**Elongation factor 1-alpha (ef1a) in Nitrososphaera viennensis [A0A060HQ54]**

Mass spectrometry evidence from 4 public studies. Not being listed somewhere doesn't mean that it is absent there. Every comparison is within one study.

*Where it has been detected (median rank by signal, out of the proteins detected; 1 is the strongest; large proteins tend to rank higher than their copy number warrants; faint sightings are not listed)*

  cultured cells  rank 2 of 1100 (2 studies, 1 to 2)

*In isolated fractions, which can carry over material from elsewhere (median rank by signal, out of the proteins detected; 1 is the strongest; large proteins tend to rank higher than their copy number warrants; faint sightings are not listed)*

  cultured cells, acid-extracted chromatin proteins  rank 6 of 97 (1 study)
  cultured cells, membranes  rank 120 of 530 (1 study)